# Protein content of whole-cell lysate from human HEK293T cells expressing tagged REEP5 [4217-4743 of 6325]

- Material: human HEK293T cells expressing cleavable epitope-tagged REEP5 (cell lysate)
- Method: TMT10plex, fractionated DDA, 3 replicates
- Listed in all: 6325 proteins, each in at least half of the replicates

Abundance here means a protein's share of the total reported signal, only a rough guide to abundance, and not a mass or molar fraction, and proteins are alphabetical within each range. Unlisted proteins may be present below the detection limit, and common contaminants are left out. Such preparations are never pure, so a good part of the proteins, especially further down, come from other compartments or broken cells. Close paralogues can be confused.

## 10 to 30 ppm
gene name	annotated in
ABAT	mitochondrion
ABCB1	cell membrane and apical cell membrane
ABCB6	cell membrane and mitochondrion
ABCC1	cell membrane and basolateral cell membrane
ABCD4	endoplasmic reticulum and lysosome
ABL1	cytoplasm and cytoskeleton
ABL2	cytoplasm and cytoskeleton
ACADS	mitochondrion
ACTR10	cytoplasm and cytoskeleton
ADRM1	cytoplasm and nucleus
AFF4	nucleus and chromosome
AGPAT5	endoplasmic reticulum and nucleus
AIDA	
AK6	cytoplasm and nucleus
AKAP11	cytoplasm and cytoskeleton
AKT3	nucleus and cytoplasm
ALG8	endoplasmic reticulum
ANGEL1	
ANK2	cytoplasm and cytoskeleton
ANKRD13A	cell membrane and late endosome
ANKS1A	cytoplasm and cell projection
ANTXR1	cell membrane and cell projection
AP3S1	Golgi and cytoplasmic vesicle membrane
AP4M1	Golgi and early endosome
APPL2	early endosome membrane and nucleus
APTX	nucleus and nucleoplasm
AREL1	
ARF6	cytoplasm and cytosol
ARHGAP12	
ARHGAP21	Golgi and cell junction
ARHGAP8	
ARK2N	nucleus
ARL1	Golgi and membrane
ARMC10	endoplasmic reticulum and mitochondrion
ARMC8	nucleus and cytoplasm
ARRB1	cytoplasm and nucleus
ASS1	cytoplasm and cytosol
ATAD5	nucleus
ATF2	nucleus and cytoplasm
ATF7	nucleus and nucleoplasm
ATM	nucleus and cytoplasmic vesicle
AXIN1	cytoplasm and nucleus
BCORL1	nucleus
BET1	endoplasmic reticulum and Golgi
BICRA	nucleus
BIN1	nucleus and cytoplasm
BLZF1	Golgi and nucleus
BMI1	nucleus and cytoplasm
BOLA2	cytoplasm and nucleus
BTN2A2	membrane
BUB1	nucleus and chromosome
C11orf98	
C1D	nucleus and cytoplasm
C1orf21	
C2CD2L	endoplasmic reticulum and cell membrane
C6orf47	
CABLES1	nucleus and cytoplasm
CACNA2D1	membrane and cell membrane
CAMK1	cytoplasm and nucleus
CASK	nucleus and cytoplasm
CASP3	cytoplasm
CASP6	cytoplasm and nucleus
CASP8AP2	cytoplasm and nucleus
CC2D1B	nucleus
CCDC12	
CCNDBP1	cytoplasm and nucleus
CCP110	cytoplasm and cytoskeleton
CDAN1	cytoplasm and nucleus
CDC20	cytoplasm and cytoskeleton
CDC23	
CDC42EP1	endomembrane system and cytoplasm
CDCA7L	cytoplasm and nucleus
CDH2	cell membrane and sarcolemma
CDV3	cytoplasm
CELSR1	cell membrane
CEMIP2	cell membrane
CENPC	nucleus and chromosome
CENPH	nucleus and chromosome
CEP170B	cytoplasm and cytoskeleton
CEP295	cytoplasm and cytoskeleton
CEP57	nucleus and cytoplasm
CEP57L1	cytoplasm and cytoskeleton
CERK	cytoplasm and cell membrane
CFAP36	nucleus and cytoplasm
CHCHD4	mitochondrion
CHMP2A	late endosome membrane and nucleus
CIBAR1	cytoplasm and cytoskeleton
CLK3	nucleus and cytoplasm
CLP1	nucleus
CNTLN	cytoplasm and cytoskeleton
COL18A1	secreted and extracellular space
COL6A2	secreted and extracellular space
CPE	cytoplasmic vesicle and secretory vesicle
CPNE2	cytoplasm and nucleus
CXXC1	nucleus
CYP2S1	endoplasmic reticulum and microsome membrane
D2HGDH	mitochondrion
DAAM2	
DARS2	mitochondrion
DCAF7	cytoplasm and nucleus
DCTN6	cytoplasm and cytoskeleton
DDX11L8	nucleus and nucleolus
DDX49	nucleus and nucleolus
DENND11	
DERA	cytoplasm and cytoplasmic granule
DERL2	endoplasmic reticulum
DIABLO	mitochondrion and cytoplasm
DIXDC1	cell junction and focal adhesion
DLG5	cell junction and cell membrane
DMXL1	
DNAJB14	endoplasmic reticulum and nucleus
DNAJB2	cytoplasm and nucleus
DNAJC17	cytoplasm and nucleus
DNAJC30	mitochondrion
DPH2	
DSC2	cell membrane and cell junction
DSTYK	cytoplasm and cell membrane
DTD1	nucleus and cytoplasm
DTNBP1	cytoplasm and cytoplasmic vesicle membrane
DUSP3	nucleus and cytoplasm
DVL3	cytoplasm
DZIP3	cytoplasm
E2F4	nucleus
ECD	cytoplasm and nucleus
ECEL1	membrane
ECHDC1	cytoplasm and cytosol
ECT2	nucleus and cytoplasm
EFR3A	cell membrane and cytoplasm
EHBP1	cytoplasm and membrane
EHD2	cell membrane and membrane
EHHADH	peroxisome
EIF1AD	nucleus
EIF2AK3	endoplasmic reticulum
EIF4E2	cytoplasm and p-body
ELOA	nucleus
ELP3	cytoplasm and nucleus
EME1	nucleus and nucleolus
EML2	cytoplasm and cytoskeleton
ENGASE	cytoplasm and cytosol
ENTR1	cytoplasm and early endosome
EPN2	cytoplasm and cytoplasmic vesicle
EPS8	cytoplasm and cell cortex
ERN1	endoplasmic reticulum
EYA3	cytoplasm and nucleus
FADD	cytoplasm
FAM177A1	
FAM83D	cytoplasm and cytoskeleton
FAM83H	cytoplasm and cytoskeleton
FAM91A1	Golgi and cytoplasmic vesicle
FBXO11	nucleus and chromosome
FCHSD2	cytoplasm and cell junction
FEM1A	mitochondrion and cytoplasm
FIRRM	chromosome and centromere
FN3KRP	
FNBP1	cytoplasm and cytoskeleton
FNDC3B	membrane
FRYL	
FSD1	cytoplasm and cytoskeleton
FUCA2	secreted
GAA	lysosome
GALNT14	Golgi
GCC1	cytoplasm and Golgi
GCLM	
GET1	endoplasmic reticulum
GFOD2	secreted and extracellular space
GFUS	
GGT7	membrane
GINS3	nucleus and chromosome
GIPC3	
GK	mitochondrion and nucleus
GKAP1	Golgi
GNB1L	cytoplasm and nucleus
GOLM2	membrane
GPCPD1	cytoplasm and cytosol
GPR180	membrane
GPS2	nucleus and mitochondrion
GRK6	membrane
GRPEL2	mitochondrion
GSTM2	cytoplasm
GTPBP10	nucleus and nucleolus
GZF1	cytoplasm and nucleus
HAT1	nucleus and mitochondrion
HAUS7	cytoplasm and cytoskeleton
HCFC2	cytoplasm and nucleus
HELB	nucleus and cytoplasm
HERC4	cytoplasm and cytosol
HEXB	lysosome and cytoplasmic vesicle
HINT2	mitochondrion
HMGB3	nucleus and chromosome
HOXD13	nucleus
HSCB	cytoplasm and mitochondrion
HSD17B7	endoplasmic reticulum
IBA57	mitochondrion
IGSF3	membrane
IGSF8	cell membrane
IL1RAP	cell membrane and secreted
INCENP	nucleus and chromosome
IP6K1	cytoplasm and nucleus
IRF2BP2	cytoplasm and nucleus
IST1	cytoplasmic vesicle and cytoplasm
ITGA6	cell membrane
ITPRIPL2	membrane
JADE1	nucleus and chromosome
JADE3	
JAK1	endomembrane system
JMY	nucleus and cytoplasmic vesicle
JUN	nucleus
JUND	nucleus
KAT14	nucleus and cytoplasm
KAT6B	nucleus
KCTD6	cytoplasm and myofibril
KDM1B	nucleus and chromosome
KDM3A	cytoplasm and nucleus
KDM5A	nucleus and nucleolus
KHNYN	
KIAA0930	
KIZ	cytoplasm and cytoskeleton
KLHL12	cytoplasmic vesicle and copii-coated vesicle
KLHL20	cytoplasm and perinuclear region
KLHL9	
LCMT2	
LIN28B	nucleus and nucleolus
LIN9	nucleus and nucleoplasm
LIPA	lysosome
LRP11	membrane
LRP1B	membrane
LRP4	cell membrane
LRRC41	
LRRC8A	cell membrane and lysosome
LRRC8C	cell membrane and endoplasmic reticulum
LRRC8E	cell membrane and endoplasmic reticulum
LZTS2	cytoplasm and cytoskeleton
MACROH2A1	nucleus and chromosome
MAD2L1BP	nucleus and cytoplasm
MAK16	nucleus and nucleolus
MAN1A1	Golgi
MAP7	cytoplasm and perinuclear region
MARCHF7	cytoplasm
MARCKS	cell membrane and cytoplasm
MAVS	mitochondrion and peroxisome
MBOAT7	endoplasmic reticulum
MBTD1	nucleus and chromosome
MCAT	mitochondrion
MCM9	nucleus and chromosome
MCTS2	cytoplasm
MECP2	nucleus
MED1	nucleus
MED10	nucleus
MED13L	nucleus
MED27	nucleus
MEGF8	membrane
METTL9	endoplasmic reticulum and mitochondrion
MFAP3	cell membrane
MFAP3L	cell membrane and nucleus
MGAT4B	Golgi
MICAL2	nucleus and cytoplasm
MICALL1	recycling endosome membrane and late endosome membrane
MIDEAS	nucleus
MIEF1	mitochondrion
MLLT3	nucleus and chromosome
MLX	cytoplasm and nucleus
MLYCD	cytoplasm and mitochondrion
MOB4	cytoplasm and perinuclear region
MOCS2	cytoplasm and cytosol
MORF4L1	nucleus
MOXD1	endoplasmic reticulum
MPG	cytoplasm and mitochondrion
MPHOSPH8	nucleus and chromosome
MPV17L2	membrane and mitochondrion
MRPL13	mitochondrion
MRPL18	mitochondrion
MRPL50	mitochondrion
MRPS33	mitochondrion
MSL1	nucleus and nucleoplasm
MTMR9	cytoplasm and cell projection
MVD	cytoplasm
MXRA7	membrane
MYO1F	
MYO9A	membrane and cytoplasm
N4BP1	cytoplasm and cytosol
NAA20	cytoplasm and nucleus
NAF1	cytoplasm and nucleus
NBEAL1	
NCOR2	nucleus
NDUFAF4	mitochondrion and membrane
NDUFV1	mitochondrion
NEDD4L	cytoplasm and Golgi
NEK4	cell projection and cilium
NELFE	nucleus and chromosome
NFKB2	nucleus and cytoplasm
NFKBIB	cytoplasm and nucleus
NOS1AP	cell projection and filopodium
NPTN	cell membrane and postsynaptic density
NRBP1	cytoplasm and cell cortex
NRP2	membrane and secreted
NSD2	nucleus and chromosome
NSRP1	nucleus
NUDT16	nucleus and nucleoplasm
NUDT2	
NUDT4B	cytoplasm
NUDT7	peroxisome
OCLN	cell membrane and cell junction
OPTN	cytoplasm and perinuclear region
OSBPL2	cytoplasm and cytosol
OSBPL5	endoplasmic reticulum
OSTF1	cytoplasm
PARVA	cell junction and focal adhesion
PBK	
PCCA	mitochondrion
PCDH9	cell membrane
PCK2	mitochondrion
PCNP	nucleus
PCSK6	secreted and endoplasmic reticulum
PDCL	cell projection and cilium
PDSS2	mitochondrion
PEBP1	cytoplasm
PEX16	peroxisome
PGBD5	nucleus
PHACTR2	membrane
PHACTR4	cytoplasm and cell projection
PHF14	nucleus and chromosome
PHF5A	nucleus
PHKA2	cell membrane
PHKG2	
PIH1D1	nucleus
PIKFYVE	endosome membrane and early endosome membrane
PINX1	nucleus and nucleolus
PIP5K1A	cell membrane and cytoplasm
PIP5K1C	cell membrane and endomembrane system
PITHD1	cytoplasm
PITPNC1	cytoplasm
PKMYT1	endoplasmic reticulum and Golgi
PLCB1	nucleus and cytoplasm
PLEKHM2	cytoplasm and lysosome
PLXNA1	cell membrane
PNMA8A	
PODXL	apical cell membrane and cell projection
POLB	nucleus and cytoplasm
POLG2	mitochondrion
POLR2M	nucleus
POMT1	endoplasmic reticulum
PON2	membrane
PPM1E	nucleus and cytoplasm
PPP1R12C	cytoplasm and cytoskeleton
PPP1R9A	cytoplasm and cytoskeleton
PRDM2	nucleus
PRKCA	cytoplasm and cell membrane
PRKD1	cytoplasm and cell membrane
PRKD2	cytoplasm and cell membrane
PRMT7	cytoplasm and cytosol
PSD3	cell membrane and cell projection
PTDSS1	endoplasmic reticulum
PTDSS2	endoplasmic reticulum
PTER	cytoplasm and cytosol
PTMS	
PTPN9	cytoplasm
PTPRG	membrane
PTRH2	mitochondrion
PURA	nucleus
PWWP2A	nucleus
PXDN	secreted and extracellular space
RAB24	cytoplasm and cytosol
RAB6D	
RALGAPA1	cytoplasm and nucleus
RALGAPB	
RANGRF	nucleus and cytoplasm
RBL1	nucleus
RBM7	nucleus and nucleoplasm
RC3H1	cytoplasm and p-body
RCCD1	chromosome
RDH10	microsome membrane and endoplasmic reticulum
RDH13	mitochondrion
RECQL4	cytoplasm and nucleus
REPIN1	nucleus and cytoplasm
RETREG3	endoplasmic reticulum
RFTN1	cell membrane and cytoplasm
RHOBTB3	Golgi
RIDA	cytoplasm and nucleus
RIMS4	synapse
RNASEL	cytoplasm and mitochondrion
RNASET2	secreted and lysosome
RPS6KC1	cytoplasm and membrane
RRN3	nucleus and nucleolus
RYR3	sarcoplasmic reticulum membrane
SARM1	cytoplasm and cell projection
SBF1	cytoplasm and perinuclear region
SCML2	nucleus
SEC24A	cytoplasmic vesicle and copii-coated vesicle membrane
SEC24D	cytoplasmic vesicle and copii-coated vesicle membrane
SELENOO	mitochondrion
SEMA4C	postsynaptic density membrane and cytoplasmic vesicle
SENP1	nucleus and cytoplasm
SETMAR	nucleus and chromosome
SF3B6	nucleus
SH2D4A	cytoplasm
SH3BP1	cell projection and cell junction
SH3PXD2A	cytoplasm and cell projection
SHC1	cytoplasm and cell junction
SHOC2	cytoplasm and nucleus
SHROOM1	cytoplasm and cytoskeleton
SIPA1L2	
SIPA1L3	apical cell membrane
SLC12A9	cell membrane and lysosome
SLC19A1	cell membrane and apical cell membrane
SLC1A3	cell membrane
SLC20A1	cell membrane
SLC20A2	cell membrane and apical cell membrane
SLC25A20	mitochondrion
SLC26A6	cell membrane and apical cell membrane
SLC27A2	endoplasmic reticulum and peroxisome
SLC2A1	cell membrane and melanosome
SLC30A9	mitochondrion and nucleus
SLC44A1	cell membrane and mitochondrion
SLC66A2	membrane
SLC7A6	cell membrane
SLIT2	secreted
SLX9	nucleus and nucleolus
SMARCD2	nucleus
SMC1B	nucleus and chromosome
SMCR8	cytoplasm and nucleus
SMIM26	mitochondrion
SMPDL3B	secreted and cell membrane
SNAP23	cell membrane and synapse
SNRPF	cytoplasm and cytosol
SNRPGP15	nucleus
SNUPN	nucleus and cytoplasm
SOX5	nucleus
SOX6	nucleus and cytoplasm
SPC25	nucleus and chromosome
SPCS1	endoplasmic reticulum
SREBF2	endoplasmic reticulum and Golgi
SSH2	cytoplasm and cytoskeleton
STAM2	cytoplasm and early endosome membrane
STARD3NL	late endosome membrane
STXBP5	cytoplasm and cell membrane
STYX	nucleus and cytoplasm
SUOX	mitochondrion
SURF1	mitochondrion
SUSD5	membrane
TAF11	nucleus
TAF1C	nucleus and nucleolus
TAF6L	nucleus
TAF8	nucleus and cytoplasm
TAF9	nucleus
TAF9B	nucleus
TANGO6	membrane
TAP1	endoplasmic reticulum
TAPT1	cytoplasm and cytoskeleton
TAX1BP3	cytoplasm and nucleus
TBC1D20	membrane
TBC1D24	cell membrane and cytoplasm
TBC1D9	
TBP	nucleus
TCF12	nucleus
TEDC1	cell projection and cilium
TERF1	nucleus and cytoplasm
TERF2	nucleus and chromosome
TET1	nucleus and chromosome
TFAM	mitochondrion
TFCP2	nucleus
TGFBR1	cell membrane and cell junction
THG1L	cytoplasm and mitochondrion
TICRR	nucleus
TIMM17B	mitochondrion
TIPIN	cytoplasm and nucleus
TJAP1	Golgi and cell junction
TMEM185B	membrane
TMEM237	membrane and cell projection
TMEM63A	lysosome and early endosome membrane
TMEM97	rough endoplasmic reticulum membrane and nucleus
TOP3A	mitochondrion
TOPORS	nucleus and pml body
TPCN1	lysosome and endosome membrane
TPMT	cytoplasm
TRAPPC11	Golgi
TRIM4	cytoplasm
TRIOBP	nucleus and cytoplasm
TRMT2A	cytoplasm and cytosol
TSC22D4	nucleus and cytoplasm
TSSC4	nucleus and cytoplasm
TTC14	
TTC3	nucleus and cytoplasm
TTLL5	cell projection and cilium
UBE2J2	endoplasmic reticulum
UBE2Z	cytoplasm and nucleus
UBIAD1	endoplasmic reticulum and Golgi
UBR2	nucleus and chromosome
UCKL1	cytoplasm and nucleus
UFD1	nucleus and cytoplasm
UNC5C	cell membrane and cell surface
URGCP	cytoplasm and nucleus
USP28	nucleus and nucleoplasm
USP3	nucleus and cytoplasm
USP36	nucleus and nucleolus
USP54	
USP6NL	Golgi and cytoplasmic vesicle
UTP23	nucleus and nucleolus
UXT	cytoplasm and nucleus
VANGL2	cell membrane
VASP	cytoplasm and cytoskeleton
VIRMA	nucleus and nucleoplasm
VPS35L	membrane and endosome
VPS37B	late endosome membrane
VTA1	cytoplasm and endosome membrane
VTI1B	early endosome membrane and late endosome membrane
WDR17	
WDR55	nucleus and nucleolus
WDR73	cytoplasm and cytoskeleton
WDR74	nucleus and nucleolus
WNK3	cytoplasm
WRAP53	nucleus and cajal body
YAP1	cytoplasm and nucleus
YIF1A	endoplasmic reticulum and Golgi
YIPF3	cell membrane and cytoplasm
YRDC	cytoplasm and mitochondrion
ZBTB40	nucleus
ZC3H7B	nucleus
ZCCHC2	
ZEB2	nucleus and chromosome
ZFP91	nucleus
ZNF275	nucleus
ZNF618	nucleus and chromosome
ZNF646	nucleus
ZNF655	nucleus
ZNF703	nucleus and cytoplasm
ZNF839	
ZNG1F	nucleus